# PP_2296 (MarR family transcriptional regulator), Pseudomonas putida

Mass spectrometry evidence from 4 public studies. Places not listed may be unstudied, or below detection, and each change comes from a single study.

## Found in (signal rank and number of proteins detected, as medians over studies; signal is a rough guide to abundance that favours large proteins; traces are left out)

• cultured cells  #1400 of 2600 (3 studies, 1300 to 2000)

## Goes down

• 48 h vs 8 h in deepwell plates — Pseudomonas putida KT2440 engineered strain 2595 — 3.8× (n=3)
• 50 uM PQQ vs DMSO, start-phase culture — Pseudomonas putida KT2440 cells — 2.3× (n=4)